== Rbks Ribokinase in Mus musculus [Q8R1Q9] ==

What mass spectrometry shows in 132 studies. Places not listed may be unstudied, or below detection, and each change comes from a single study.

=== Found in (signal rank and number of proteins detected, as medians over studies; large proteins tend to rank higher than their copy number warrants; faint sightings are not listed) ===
• reticulocytes | no. 1000 of 1900 (1 study)
• MH22a cells | no. 1900 of 6300 (1 study)
• quadriceps muscle | no. 1800 of 4000 (1 study)
• subcutaneous adipose tissue | no. 3000 of 8700 (1 study)
• spinal cord macrophages | no. 3100 of 8400 (1 study)
• visceral adipose tissue | no. 3100 of 8700 (1 study)
• N9 microglia | no. 2700 of 6300 (1 study)
• intestine | no. 2300 of 4500 (3 studies, 1100 to 4200)
• liver | no. 2600 of 5400 (53 studies, middle half 2100 to 3400)
• leukemia stem cells | no. 2800 of 6100 (2 studies, 1900 to 3700)
• nucleus pulposus | no. 2400 of 4300 (1 study)
• lung neutrophils | no. 2400 of 4200 (1 study)
• macrophages | no. 2800 of 5500 (2 studies, 2500 to 3100)
• bone marrow inflammatory monocytes | no. 3100 of 6700 (1 study)
• kidney | no. 2900 of 5800 (9 studies, middle half 2300 to 3400)
• jejunum | no. 3400 of 7600 (2 studies, 1300 to 5500)
• pancreas | no. 3400 of 7400 (2 studies, 2700 to 4000)
• immortalized bone marrow-derived macrophages | no. 2600 of 4400 (1 study)
• brown adipose tissue | no. 3400 of 7000 (2 studies, 2600 to 4100)
• hematopoietic progenitor cells | no. 3300 of 6600 (1 study)
• hepatocytes | no. 3600 of 7700 (2 studies, 2600 to 4600)
• testis | no. 3800 of 8400 (3 studies, 3400 to 5100)
• natural killer cells | no. 2900 of 4600 (1 study)
• epididymal white adipose tissue | no. 3500 of 6700 (2 studies, 3300 to 3700)
• CD4+ T cells | no. 3500 of 6600 (4 studies, 2700 to 4500)
• blood progenitor cells | no. 4000 of 8300 (1 study)
• AML cells | no. 3300 of 5600 (1 study)
• B16-F10 cells | no. 3900 of 7400 (1 study)
• small intestine epithelium | no. 3200 of 4900 (1 study)
• pancreatic islets | no. 4200 of 8500 (2 studies, 4100 to 4300)
• Hoxb8-derived macrophages | no. 3300 of 5100 (2 studies, 3000 to 3600)
• marginal zone B cells | no. 3200 of 4900 (1 study)
• splenic marginal zone B cells | no. 3200 of 4900 (1 study)
• round spermatids | no. 3700 of 6100 (2 studies, 3200 to 4200)
• small intestine | no. 3900 of 6900 (1 study)
• liver sinusoidal endothelial cells | no. 3900 of 6500 (1 study)
• IMG microglial cells | no. 4300 of 7700 (2 studies, 4100 to 4500)
• MutuDC cells | no. 3900 of 6400 (1 study)
• forebrain | no. 4400 of 7600 (1 study)
• microglia | no. 4300 of 7200 (4 studies, 3800 to 5700)
• NSC-34 cells | no. 4000 of 6300 (1 study)
• lung | no. 4000 of 6300 (1 study)
• cultured microglia | no. 4300 of 7000 (1 study)
• kidney tubules | no. 4200 of 6600 (1 study)
• forearm bone | no. 4200 of 6400 (1 study)
• CD8+ T cells | no. 4300 of 6700 (4 studies, 3600 to 4600)
• bone marrow-derived macrophages | no. 4500 of 7100 (4 studies, 2400 to 5400)
• spermatogonia | no. 4600 of 7300 (1 study)
• femur | no. 4300 of 6200 (1 study)
• cytotoxic T cells | no. 4400 of 6600 (1 study)
• BV-2 cells | no. 5000 of 8100 (1 study)
• spleen | no. 5100 of 8300 (5 studies, 5000 to 5700)
• colon | no. 5400 of 8800 (1 study)
• ML-1 cells | no. 4900 of 7100 (1 study)
• T cells | no. 5100 of 7400 (1 study)
• mammary xenograft tumor (Homo sapiens with Mus musculus) | no. 5500 of 8100 (1 study)
• brain | no. 7200 of 11000 (1 study)

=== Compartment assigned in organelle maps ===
• cytoplasm | liver

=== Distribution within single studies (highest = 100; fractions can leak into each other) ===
• liver 100, kidney 74, brain 29
• liver 100, kidney 79, brain 24

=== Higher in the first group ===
• PD184352 (2 uM) vs no inhibitor, both GP33-stimulated for 24 h [CD8 T cells sorted from lymph nodes of P14 TCR-transgenic mice after in vitro peptide stimulation]: 2× (n=3)
• medium from Atg7 knockout adipocytes vs medium from wild type adipocytes, both on high-fat diet [medium conditioned for 24 h by gonadal white adipose tissue adipocytes from high-fat-diet-fed mice]: 1.5× (n=4)
• differentiated enterocyte-like state (Wnt inhibition with IWP-2) vs crypt-like state (Wnt stimulation with CHIR99021) [mini-gut organoids grown from mouse Lgr5+ intestinal stem cells in Matrigel]: 2.4× (n=3)
• differentiated (Wnt inhibition, IWP-2) vs crypt-like (Wnt stimulation, CHIR99021) [mini-gut organoids grown in Matrigel from mouse Lgr5+ intestinal stem cells]: 2.3× (n=3)
• 4 weeks vs 1 week of age [kidney of C57BL/6J mice]: 2.1× (n=10)
• Neisseria OMVs (50 µg/mL, 24 h) vs PBS [mouse macrophages in culture]: 1.8× (n=3)
• beta-cell Vps41 knockout vs floxed control [pancreatic islets of female mice]: 1.7× (n=3)
• round spermatids vs late diplotene spermatocytes [sorted male germ cells from mouse testis]: 1.7× (n=3)
• spared nerve injury vs sham surgery, 14 days after [sciatic nerve of 4-week-old male mice]: 1.8× (n=6)
• zygotene vs leptotene spermatocytes [sorted male germ cells from mouse testis]: quantified only in Zygotene (n=3)
• early pachytene vs zygotene spermatocytes [sorted male germ cells from mouse testis]: 2.4× (n=3)

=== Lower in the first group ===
• Cmtr1 conditional knockout vs control [naive CD4 T cells from mouse lymph nodes, FACS sorted and activated for 20 h on plate-bound anti-CD3 and anti-CD28]: 1.7× (n=4)
• TLR9 ligand added vs none, in wild-type B cells stimulated with anti-IgM and anti-CD40 [splenic CD23+ B cells from mice, purified and stimulated in vitro]: 1.4× (n=4)
• TLR9 ligand added vs none, in Rock1 knockout B cells stimulated with anti-IgM and anti-CD40 [splenic CD23+ B cells from mice, purified and stimulated in vitro]: 1.3× (n=4)
• CD3/CD28 activation for 24 h vs non-stimulated, empty vector [primary CD4+ T cells from mice transduced with an empty vector]: 1.7× (n=4)
• CD3/CD28 activation for 48 h vs non-stimulated, empty vector [primary CD4+ T cells from mice transduced with an empty vector]: 2.1× (n=4)
• CD3/CD28 stimulation for 48 h vs not stimulated, Foxk1 knockout [CD8+ T cells from wild-type mice]: 2× (n=4)
• wild-type C. rodentium-attached cells (6 dpi) vs uninfected [EpCAM+ colonic epithelial cells sorted from distal colon of C57BL/6 mice]: 3.7× (n=3)
• CRM12 C. rodentium-attached cells (6 dpi) vs uninfected [EpCAM+ colonic epithelial cells sorted from distal colon of C57BL/6 mice]: 3.4× (n=3)
• LPS (24 h) vs untreated, in MARCKS knockout cells [immortalized mouse macrophages with CRISPR MARCKS knockout]: 1.9× (n=3)
• wild-type Citrobacter rodentium infection vs uninfected [intestinal epithelial cells isolated from the colon of mice]: 1.8× (n=2)
• unilateral ureteral obstruction vs sham operation [kidney of adult mice]: quantified only in Sham (n=5)
• AML1-ETO-driven vs MLL-AF9-driven leukemia [leukemia stem cell-enriched GFP+Kit+ bone marrow cells from mice transplanted with LSK cells transduced with an oncogene]: 2.6× (n=4)
• CGI-58 ASO vs control ASO, both on CDAHFD [liver of mice fed a choline-deficient, L-amino acid-defined, high-fat diet]: 1.7× (n=6)
• CCl4 vs olive oil control [liver of male C57BL/6 mice]: 1.5× (n=3)
• tirapazamine-resistant subline (kept in 5 µM tirapazamine) vs parental line [mouse MH22a hepatoma cells]: 1.3× (n=3)
• hypoxia vs normoxia, wild type [murine T cells]: 1.7× (n=4)

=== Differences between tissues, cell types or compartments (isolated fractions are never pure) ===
• kidney vs brain [Mus musculus]: 2.6× higher (n=2)
• kidney vs brain [Mus musculus]: 3.3× higher (n=2)
• liver vs brain [Mus musculus]: 3.5× higher (n=2)
• liver vs brain [Mus musculus]: 4.2× higher (n=2)